G protein subunit alpha i2 (GNAI2) in Bos taurus

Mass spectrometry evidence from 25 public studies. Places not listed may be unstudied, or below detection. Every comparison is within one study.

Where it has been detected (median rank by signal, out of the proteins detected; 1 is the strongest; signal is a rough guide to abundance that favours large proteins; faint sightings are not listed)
- arcuate nucleus  rank 44 of 4300 (1 study)
- milk somatic cells  rank 58 of 1500 (1 study)
- anterior pituitary  rank 220 of 3800 (1 study)
- cerebral cortex  rank 170 of 1200 (1 study)
- granulosa cells  rank 420 of 4100 (1 study)
- corpus luteum  rank 270 of 1700 (1 study)
- myoblasts  rank 470 of 4800 (1 study)
- testis  rank 540 of 4400 (1 study)
- rumen epithelium  rank 480 of 3000 (1 study)
- blastocyst  rank 470 of 2200 (2 studies, 390 to 550)
- endometrial epithelial cells  rank 480 of 1700 (1 study)
- submandibular gland  rank 920 of 3100 (1 study)
- MDBK cells  rank 1000 of 3100 (1 study)
- MDBK cells (Bos taurus with Caprine alphaherpesvirus 1)  rank 1100 of 3100 (1 study)
- kidney  rank 1500 of 5200 (1 study)
- embryo  rank 900 of 1700 (1 study)

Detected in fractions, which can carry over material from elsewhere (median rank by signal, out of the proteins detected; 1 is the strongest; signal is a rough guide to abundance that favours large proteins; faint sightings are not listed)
- uterine fluid, extracellular vesicles  rank 56 of 1600 (2 studies, 45 to 68)
- blood serum, filter-retained particles  rank 49 of 1100 (1 study)
- BL20 cells, extracellular vesicles (Bos taurus with Theileria annulata)  rank 66 of 810 (1 study)
- rod outer segments, membranes  rank 180 of 2900 (1 study)
- lens cortex, insoluble fraction  rank 140 of 1200 (1 study)
- seminal plasma, extracellular vesicles  rank 180 of 1800 (1 study)
- heart, mitochondria  rank 500 of 3500 (1 study)
- ovarian cortex, decellularized extracellular matrix  rank 390 of 1900 (1 study)
- ovarian medulla, decellularized extracellular matrix  rank 510 of 2200 (1 study)
- oviduct, decellularized extracellular matrix  rank 590 of 2500 (1 study)
- endometrium, decellularized extracellular matrix  rank 580 of 1900 (1 study)

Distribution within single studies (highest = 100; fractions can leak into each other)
- blastocyst 100, 8-12 cell embryo 32

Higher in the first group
- pregnancy month >7 vs month 1-2 — corpus luteum of German Fleckvieh dairy cows — 1.6-fold (n=8)
- blastocyst vs 8-12 cell stage — pools of 4 in vivo-developed embryos from Holstein donor cows — 5-fold (n=4)

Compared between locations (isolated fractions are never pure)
- outer cortex region 2 vs inner cortex — insoluble fraction of lens cortex fiber cells from bovine lenses — 3.5-fold higher (n=4)